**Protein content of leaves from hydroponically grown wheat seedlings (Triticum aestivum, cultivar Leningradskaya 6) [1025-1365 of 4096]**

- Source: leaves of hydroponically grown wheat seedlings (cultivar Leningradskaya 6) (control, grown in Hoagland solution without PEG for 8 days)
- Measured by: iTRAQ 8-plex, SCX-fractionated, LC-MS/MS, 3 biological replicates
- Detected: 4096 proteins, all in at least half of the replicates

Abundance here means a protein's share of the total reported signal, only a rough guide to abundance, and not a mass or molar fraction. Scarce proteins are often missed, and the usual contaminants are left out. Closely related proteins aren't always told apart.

Rank	Id	Description	Share (ppm)
1025	CAMPLR22A2D_LOCUS577	Lactoylglutathione lyase	180
1026	LOC123168751	Polyadenylate-binding protein	180
1027	LOC123062951	NAD(P)H-quinone oxidoreductase subunit N chloroplastic	180
1028	LOC123097841	RRM domain-containing protein	180
1029	CAMPLR22A2D_LOCUS2420	polyribonucleotide nucleotidyltransferase	180
1030	LLS1	Lethal leaf spot1	180
1031	LOC123183033	Gfo/Idh/MocA-like oxidoreductase N-terminal domain-containing protein	180
1032	LOC123188198	Uncharacterized protein	180
1033	LOC123077540	valine--tRNA ligase	180
1034	A0A3B6NNA4	Glyoxylate/succinic semialdehyde reductase 1	180
1035	LOC123087807	Nascent polypeptide-associated complex subunit alpha-like UBA domain-containing protein	180
1036	LOC123190359	RRM domain-containing protein	180
1037	LOC123086144	Uncharacterized protein	180
1038	LOC123092133	S5 DRBM domain-containing protein	180
1039	LOC123127643	4-hydroxy-3-methylbut-2-en-1-yl diphosphate synthase	180
1040	LOC123122755	Prefoldin subunit 4	180
1041	LOC123144797	GrpE protein homolog	180
1042	TaThf1	Chloroplast-localized Ptr ToxA-binding protein1	180
1043	LOC123053055	Carboxypeptidase	180
1044	A0A3B6NV18	isoleucine--tRNA ligase	180
1045	A0A3B6NVH4	Uncharacterized protein	180
1046	LOC123182941	Acireductone dioxygenase	180
1047	GDH	Glutamate dehydrogenase	180
1048	LOC123102681	Uncharacterized protein	180
1049	LOC123119914	J domain-containing protein	180
1050	TRAES_3BF156000030CFD_c1	NAD-dependent epimerase/dehydratase domain-containing protein	180
1051	LOC123165289	Tryptophan synthase	180
1052	LOC123080221	Dolichyl-diphosphooligosaccharide--protein glycosyltransferase subunit 2	180
1053	LOC123105682	NAD(P)-binding domain-containing protein	180
1054	LOC123148870	Acyl-coenzyme A oxidase	180
1055	LOC123127722	Adenosine kinase	180
1056	LOC123136634	Cytochrome P450	180
1057	FBA8	Fructose-bisphosphate aldolase	180
1058	A0A3B6A3G3	Hyaluronan/mRNA-binding protein domain-containing protein	180
1059	LOC123104246	FAD dependent oxidoreductase domain-containing protein	180
1060	LOC123085324	Imidazole glycerol phosphate synthase hisHF	180
1061	LOC123150425	CYTH domain-containing protein	180
1062	LOC123155636	Aldehyde dehydrogenase domain-containing protein	180
1063	ARP1	Auxin-repressed protein	180
1064	TRAES_3BF077900050CFD_c1	Importin subunit alpha	180
1065	LOC123045226	NADP-dependent oxidoreductase domain-containing protein	180
1066	LOC123086426	NAD-dependent epimerase/dehydratase domain-containing protein	180
1067	LOC123136540	thiamine phosphate synthase	180
1068	LOC123184521	Peptidyl-prolyl cis-trans isomerase	180
1069	P04464	Calmodulin	180
1070	LOC123078976	Coenzyme Q-binding protein COQ10 START domain-containing protein	180
1071	LOC123125985	NADH dehydrogenase [ubiquinone] 1 beta subcomplex subunit 10-B	180
1072	LOC123070542	ATP synthase subunit beta	180
1073	A0A3B6CEJ3	glucose-6-phosphate 1-epimerase	180
1074	LOC123088579	VWFA domain-containing protein	180
1075	LOC123165192	40S ribosomal protein S24	180
1076	LOC123166636	RRM domain-containing protein	180
1077	CAMPLR22A2D_LOCUS2465	Genome assembly chromosome: II	180
1078	A0A3B6SNC9	40S ribosomal protein S27	180
1079	A0A3B6AUT2	Sucrose synthase	180
1080	LOC123121478	H15 domain-containing protein	180
1081	LOC123078997	Glutaredoxin-dependent peroxiredoxin	180
1082	A0A3B6JL49	Argininosuccinate lyase	180
1083	LOC123043330	Fe2OG dioxygenase domain-containing protein	180
1084	LOC123105893	60S ribosomal protein L23	170
1085	LOC123132661	DUF3119 family protein	170
1086	LOC123114269	30S ribosomal protein S6 alpha chloroplastic	170
1087	LOC123062362	EF-hand domain-containing protein	170
1088	LOC123187046	CP12 domain-containing protein	170
1089	LOC123143925	MPN domain-containing protein	170
1090	LOC123075962	Chalcone-flavonone isomerase family protein	170
1091	LOC123052576	Protein FLX-like 1	170
1092	A0A3B6HZM4	Photosystem II reaction center Psb28 protein	170
1093	A0A3B6LM27	Uncharacterized protein	170
1094	LOC123139037	Nudix hydrolase domain-containing protein	170
1095	LOC123165711	GTP cyclohydrolase II	170
1096	LOC123191120	AT-hook motif nuclear-localized protein	170
1097	LOC123062853	Proline iminopeptidase	170
1098	LOC123085518	THO1-MOS11 C-terminal domain-containing protein	170
1099	LOC123149500	Homeobox domain-containing protein	170
1100	LOC123145501	Photosynthetic NDH subunit of subcomplex B 4 chloroplastic	170
1101	LOC100682405	acetyl-CoA C-acyltransferase	170
1102	LOC123179822	methionine S-methyltransferase	170
1103	A0A3B6I6K2	6-phosphogluconate dehydrogenase decarboxylating	170
1104	LOC123111187	Stress-response A/B barrel domain-containing protein	170
1105	A0A3B6PN45	Prohibitin	170
1106	LOC123062759	Amidophosphoribosyltransferase	170
1107	LOC123144859	Ribosomal protein L14e domain-containing protein	170
1108	LOC123122424	Thioredoxin-like fold domain-containing protein	170
1109	LOC123191454	REF/SRPP-like protein	170
1110	LOC123095750	DUF538 domain-containing protein	170
1111	LOC123078143	DNA gyrase subunit B	170
1112	LOC123145695	Peptide-methionine (R)-S-oxide reductase	170
1113	LOC123098914	Cold responsive protein	170
1114	LOC543378	pyridoxal kinase	170
1115	LOC123058749	NADP-dependent oxidoreductase domain-containing protein	170
1116	rpl2-A	Large ribosomal subunit protein uL2cz/uL2cy	170
1117	LOC123097659	Thioredoxin domain-containing protein	170
1118	LOC123099049	protein-ribulosamine 3-kinase	170
1119	LOC123079844	PX domain-containing protein	170
1120	LOC123139866	DUF4336 domain-containing protein	170
1121	LOC123119447	Glycoside hydrolase family 5 domain-containing protein	170
1122	LSM4	U6 snRNA-associated Sm-like protein LSm4	170
1123	A0A3B5Z501	Solanesyl diphosphate synthase	170
1124	LOC123054433	Wound-induced basic protein	170
1125	LOC123114268	RNA-binding protein Luc7-like 2	170
1126	A0A3B6QGX5	60S ribosomal protein L6	170
1127	A0A3B6DGG0	Thioredoxin domain-containing protein	170
1128	LOC123189550	peptide-methionine (S)-S-oxide reductase	170
1129	LOC123061751	Protein kinase domain-containing protein	170
1130	A0A3B5ZQJ8	glutathione transferase	170
1131	LOC123137512	Glycolipid transfer protein domain-containing protein	170
1132	TaGlb2a	Endo-beta-1 3-glucanase	170
1133	LOC123187372	AAA+ ATPase domain-containing protein	170
1134	LOC123050856	Amidase domain-containing protein	170
1135	LOC123131798	UTP--glucose-1-phosphate uridylyltransferase	170
1136	LOC123053301	Uncharacterized protein	170
1137	LOC123145544	Lipoyl-binding domain-containing protein	160
1138	LOC123137153	glycerophosphodiester phosphodiesterase	160
1139	LOC123159620	60S ribosomal protein L31	160
1140	LOC123122756	Lipoxygenase	160
1141	LOC123138438	Mitochondrial phosphate transporter	160
1142	A0A3B6JJ24	Metallo-beta-lactamase domain-containing protein	160
1143	LOC123102343	50S ribosomal protein L28 chloroplastic	160
1144	LOC123062033	Hyaluronan/mRNA-binding protein domain-containing protein	160
1145	LOC123182362	alanine--glyoxylate transaminase	160
1146	Q41523	Secretory protein	160
1147	LOC123060988	histidinol-phosphatase	160
1148	LOC123086418	FHA domain-containing protein	160
1149	LOC123187394	Ribosomal protein L19	160
1150	LOC123068462	PB1 domain-containing protein	160
1151	LOC123131844	GST C-terminal domain-containing protein	160
1152	LOC123169175	Germin-like protein	160
1153	LOC123148543	Peptidyl-prolyl cis-trans isomerase	160
1154	LOC123187904	Multifunctional methyltransferase subunit TRM112-like protein	160
1155	LOC123101898	Actin	160
1156	A0A3B6JNC1	Glycoside hydrolase family 31 N-terminal domain-containing protein	160
1157	LOC123063420	Vesicle-fusing ATPase	160
1158	LOC123087987	Coatomer subunit beta'	160
1159	LOC123145937	Ubiquitin-like domain-containing protein	160
1160	LOC123044996	Pre-mRNA-processing factor 19	160
1161	LOC123121722	40S ribosomal protein S17	160
1162	LOC123113177	MBD domain-containing protein	160
1163	LOC123054933	Dienelactone hydrolase domain-containing protein	160
1164	A0A3B6SQT2	Uncharacterized protein	160
1165	A0A3B6DM97	Pentacotripeptide-repeat region of PRORP domain-containing protein	160
1166	LOC123045213	Ribosomal protein/NADH dehydrogenase domain-containing protein	160
1167	LOC123099694	TLDc domain-containing protein	160
1168	A0A3B6C5L4	Translation elongation factor IF5A C-terminal domain-containing protein	160
1169	A0A3B5XTZ8	NAD(P)-binding domain-containing protein	160
1170	LOC123081037	Histone H2A	160
1171	TRAES_3BF092100100CFD_c1	Glycine cleavage system P protein	160
1172	Prx113-F	Peroxidase	160
1173	NFYB-A3	CCAAT-binding transcription factor A	160
1174	LOC123181541	Major facilitator superfamily (MFS) profile domain-containing protein	160
1175	LOC123095553	Uncharacterized protein	160
1176	LOC123098376	40S ribosomal protein S3a	160
1177	LOC123180957	RRM domain-containing protein	160
1178	LOC123059834	Glutamate decarboxylase	160
1179	LOC123128956	Uncharacterized protein	160
1180	LOC123091482	Low-temperature-induced 65 kDa protein	160
1181	LOC123088204	Peptidyl-prolyl cis-trans isomerase	160
1182	LOC123098876	Ubiquitin-like protein	160
1183	LOC123061722	Alpha-amylase	160
1184	LOC123189099	glycine--tRNA ligase	160
1185	LOC123146009	Uncharacterized protein	150
1186	LOC123060545	DNA/RNA-binding protein Alba-like domain-containing protein	150
1187	A0A3B6EB28	Uncharacterized protein	150
1188	LOC123182237	NADP-dependent oxidoreductase domain-containing protein	150
1189	A0A3B6C2M0	Small nuclear ribonucleoprotein G	150
1190	LOC123145871	Rieske domain-containing protein	150
1191	LOC123046543	Pectin acetylesterase	150
1192	GS1	Glutamine synthetase	150
1193	LOC123105808	Catalase	150
1194	LOC123063502	Fungal lipase-like domain-containing protein	150
1195	CAMPLR22A2D_LOCUS2785	Genome assembly chromosome: II	150
1196	LOC123149355	20 kDa chaperonin chloroplastic	150
1197	LOC123124676	Dirigent protein	150
1198	LOC123090812	Plastid lipid-associated protein/fibrillin conserved domain-containing protein	150
1199	LOC123104418	NAD-dependent epimerase/dehydratase domain-containing protein	150
1200	FBA15	Fructose-bisphosphate aldolase	150
1201	A0A3B5Z4F2	Chlorophyll a-b binding protein chloroplastic	150
1202	LOC123157223	Caffeoyl-CoA O-methyltransferase	150
1203	HSP90-2	Heat shock protein 90	150
1204	LOC123052679	Tocopherol cyclase	150
1205	LOC123169053	N-acetyltransferase domain-containing protein	150
1206	LOC123060385	TauD/TfdA-like domain-containing protein	150
1207	LOC123190010	H15 domain-containing protein	150
1208	LOC123059846	leucine--tRNA ligase	150
1209	LOC123108322	glutathione transferase	150
1210	A0A3B6FKQ2	Protein translocase subunit SecA	150
1211	LOC123166017	Proteasome subunit alpha type	150
1212	LOC123063658	Cytochrome b5 heme-binding domain-containing protein	150
1213	LOC123123898	Dipeptidylpeptidase IV N-terminal domain-containing protein	150
1214	A0A3B6EEW7	Histone H2B	150
1215	LOC123062884	Trigger factor ribosome-binding bacterial domain-containing protein	150
1216	A0A3B6DPL3	Peroxidase	150
1217	LOC123098915	Cold responsive protein	150
1218	LOC123110812	tryptophan--tRNA ligase	150
1219	LOC123105188	5'-nucleotidase	150
1220	LOC123123313	Uncharacterized protein	150
1221	LOC123190715	MPN domain-containing protein	150
1222	LOC123145349	SET domain-containing protein	150
1223	A0A3B6NTD5	Subtilisin-like protease	150
1224	LOC123070264	Vacuolar ATP synthase subunit E	150
1225	LSM8	U6 snRNA-associated Sm-like protein LSm8	150
1226	GSTZ1	Glutathione S-transferase	150
1227	LOC123086207	Translationally-controlled tumor protein	150
1228	LOC123119458	UBC core domain-containing protein	150
1229	LOC123142306	Uncharacterized protein	150
1230	LOC123075670	Germin-like protein	150
1231	LOC123059791	Uncharacterized protein	150
1232	CAMPLR22A2D_LOCUS3986	Superoxide dismutase copper chaperone	150
1233	LOC123114213	Dipeptidylpeptidase IV N-terminal domain-containing protein	150
1234	LOC123119281	Translin	150
1235	LOC123119189	Cysteine synthase	140
1236	LOC123106943	Dirigent protein	140
1237	LOC123106148	4a-hydroxytetrahydrobiopterin dehydratase	140
1238	LOC123105512	Chlorophyll a-b binding protein chloroplastic	140
1239	LOC123063010	RNA helicase	140
1240	FBP	Fructose-1,6-bisphosphatase, chloroplastic	140
1241	LOC123079747	mannose-1-phosphate guanylyltransferase	140
1242	LOC123191777	Scaffold protein Nfu/NifU N-terminal domain-containing protein	140
1243	LOC123095817	4-hydroxy-7-methoxy-3-oxo-3 4-dihydro-2H-1 4-benzoxazin-2-yl glucosidebeta-D-glucosidase	140
1244	LOC123161036	2Fe-2S ferredoxin-type domain-containing protein	140
1245	LOC123091950	Glutathione peroxidase	140
1246	LOC123045928	Heat shock cognate 70 kDa protein	140
1247	LOC123145177	60S ribosomal protein L12	140
1248	LOC123152149	Methionine aminopeptidase 2	140
1249	A0A3B6RMH6	enoyl-[acyl-carrier-protein] reductase (NADH)	140
1250	LOC123071766	Uncharacterized protein	140
1251	LOC123062767	CRAL-TRIO domain-containing protein	140
1252	LOC123121753	Alpha/beta hydrolase fold-3 domain-containing protein	140
1253	LOC123103266	RRM domain-containing protein	140
1254	ClpS1	Caseinolytic peptidase adaptor protein	140
1255	LOC123132578	Phosphoglycerate kinase	140
1256	CAMPLR22A2D_LOCUS3239	Aldose 1-epimerase	140
1257	LOC123159493	GRAM domain-containing protein	140
1258	A0A3B6SN06	Phosphoenolpyruvate carboxylase	140
1259	LOC123060053	Mitochondrial glycoprotein family protein	140
1260	LOC123124788	SHSP domain-containing protein	140
1261	LOC123054409	Plant heme peroxidase family profile domain-containing protein	140
1262	LOC123135015	Uncharacterized protein	140
1263	CAMPLR22A2D_LOCUS496	Genome assembly chromosome: II	140
1264	LOC123044938	60S ribosomal protein L21	140
1265	A0A3B6KKJ7	NAD-dependent epimerase/dehydratase domain-containing protein	140
1266	LOC101290667	S1 motif domain-containing protein	140
1267	LOC123180927	RRM domain-containing protein	140
1268	Prx112-A	Peroxidase	140
1269	LOC123145296	Clustered mitochondria protein homolog	140
1270	LOC123093987	4a-hydroxytetrahydrobiopterin dehydratase	140
1271	A0A3B6D496	RRM domain-containing protein	140
1272	LOC123051097	Uncharacterized protein	140
1273	LOC100415888	DSK2a	140
1274	LOC123144012	hydroxymethylbilane synthase	140
1275	LOC123085748	Uncharacterized protein	140
1276	LOC123170330	Peptidase A1 domain-containing protein	140
1277	A0A3B6JMX4	methionine--tRNA ligase	140
1278	ndhA	NAD(P)H-quinone oxidoreductase subunit 1, chloroplastic	140
1279	LOC123180408	Alpha-mannosidase	140
1280	LOC123105523	Rieske domain-containing protein	140
1281	ECR-A	Enoyl-CoA reductase-A	140
1282	LOC123092651	LIM zinc-binding domain-containing protein	140
1283	LOC123103508	Ras-related protein RABA1f	140
1284	LOC123093659	Cold responsive protein	140
1285	A0A3B5ZW36	Uncharacterized protein	140
1286	LOC123104607	Proteasome subunit alpha type	140
1287	LOC123105752	DUF3598 domain-containing protein	140
1288	LOC123098515	Glutathione reductase	140
1289	LOC123123956	Arf-GAP domain-containing protein	140
1290	LOC123144522	NADPH-dependent pterin aldehyde reductase	140
1291	A0A3B6AW14	RRM domain-containing protein	140
1292	TaGlb2b	Endo-beta-1 3-glucanase	140
1293	LOC123047208	MICOS complex subunit MIC60	130
1294	LOC123119080	Lipoxygenase	130
1295	A0A3B6ASA5	Superoxide dismutase	130
1296	LOC123112155	formate--tetrahydrofolate ligase	130
1297	LOC123181280	Chloroplast inner envelope protein	130
1298	LOC123163901	dynamin GTPase	130
1299	LOC123122799	Uncharacterized protein	130
1300	LOC123096001	Uncharacterized protein	130
1301	LOC123129557	UDP-glucuronate decarboxylase	130
1302	BMY1	Beta-amylase Tri a 17	130
1303	LOC123190897	Diacylglycerol kinase	130
1304	LOC123087153	4-hydroxy-7-methoxy-3-oxo-3 4-dihydro-2H-1 4-benzoxazin-2-yl glucosidebeta-D-glucosidase	130
1305	LOC123171591	Thylakoid lumenal 16.5 kDa protein chloroplastic	130
1306	A0A3B6RS53	ATP synthase protein MI25	130
1307	A0A3B6JDN2	Coatomer subunit alpha	130
1308	A0A3B6AR76	sulfate adenylyltransferase	130
1309	LOC123090543	NADP-dependent oxidoreductase domain-containing protein	130
1310	LOC123182265	GH18 domain-containing protein	130
1311	LOC123189120	Acetyl-coenzyme A synthetase	130
1312	LOC123061605	assimilatory sulfite reductase (ferredoxin)	130
1313	TRAES_3BF074400050CFD_c1	Ribosomal L28e/Mak16 domain-containing protein	130
1314	A0A3B6PN57	60S ribosomal protein L6	130
1315	14R1	14-3-3 protein	130
1316	LOC123149566	Uncharacterized protein	130
1317	LOC606341	Ribosomal protein P1	130
1318	LOC123052013	J domain-containing protein	130
1319	LOC123151937	NTF2 domain-containing protein	130
1320	LOC123090866	DUF7734 domain-containing protein	130
1321	A0A3B6AVV6	Lon N-terminal domain-containing protein	130
1322	LOC123135434	Aspartate aminotransferase	130
1323	nad9	30 kDa subunit of complex I NADH dehydrogenase	130
1324	LOC123057229	Subtilisin-like protease	130
1325	LOC123080737	Uridine 5'-monophosphate synthase	130
1326	LOC123142935	Lipoxygenase	130
1327	hir1	Hypersensitive response protein	130
1328	LOC123114166	Electron transfer flavoprotein subunit alpha	130
1329	LOC123045523	EF-hand domain-containing protein	130
1330	A0A3B6TC30	Uncharacterized protein	130
1331	LOC123110078	Lipoxygenase	130
1332	LOC123188700	Prefoldin subunit 1	130
1333	LOC123135793	NADP-dependent oxidoreductase domain-containing protein	130
1334	LOC123046862	Uncharacterized protein	130
1335	LOC123180471	4-hydroxy-tetrahydrodipicolinate reductase	130
1336	LOC542775	chitinase	130
1337	A0A3B6NQW3	Outer envelope pore protein 37 chloroplastic	130
1338	LOC123047022	UspA domain-containing protein	130
1339	LOC123095724	Glycine-rich protein	130
1340	LOC123060814	Salt stress root protein RS1	130
1341	LOC123056765	Phospholipase A1	130
1342	LOC123101999	Malate dehydrogenase	130
1343	EIF6	Eukaryotic translation initiation factor 6	130
1344	LOC123181159	BRO1 domain-containing protein	130
1345	LOC123182455	Cysteine proteinase inhibitor	130
1346	LOC123163979	Reticulon-like protein	120
1347	LOC123065052	Nucleosome assembly protein	120
1348	LOC123190841	Uncharacterized protein	120
1349	LOC123145304	60S ribosomal protein L31	120
1350	LOC123123238	H15 domain-containing protein	120
1351	A0A3B6LLR1	Heat shock factor binding protein	120
1352	LOC123087276	Uncharacterized protein	120
1353	LOC123053889	Peroxisomal membrane protein 11-4	120
1354	LOC123055958	Beta-hexosaminidase	120
1355	CAMPLR22A2D_LOCUS5802	Genome assembly chromosome: II	120
1356	LOC123116750	NFACT RNA-binding domain-containing protein	120
1357	LOC123111368	Tyrosine specific protein phosphatases domain-containing protein	120
1358	LOC123143145	Carboxypeptidase	120
1359	LOC123149152	AAA+ ATPase domain-containing protein	120
1360	LOC123138446	Peptide-methionine (R)-S-oxide reductase	120
1361	LOC123166588	Purple acid phosphatase	120
1362	LOC123182817	Uncharacterized protein	120
1363	wPR4g	Genome assembly chromosome: II	120
1364	LOC123149947	Uncharacterized protein	120
1365	LOC123070105	Uncharacterized protein	120